Chlorocebus sabaeus PTK7 Protein tyrosine kinase 7 (inactive) [A0A0D9RGS3]

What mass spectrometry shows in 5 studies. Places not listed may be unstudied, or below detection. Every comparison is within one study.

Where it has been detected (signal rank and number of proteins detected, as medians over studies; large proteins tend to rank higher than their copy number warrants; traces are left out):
* Vero E6 cells	rank 240 of 5100 (2 studies, 200 to 280)
* COS-7 cells	rank 940 of 7900 (1 study)
* Vero E6 cells (Chlorocebus sabaeus with Severe acute respiratory syndrome coronavirus 2)	rank 1000 of 4300 (4 studies, 480 to 1700)

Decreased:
* SARS-CoV-2 infection (24 h) vs mock — Vero E6 African green monkey kidney cells — 1.5-fold (n=3)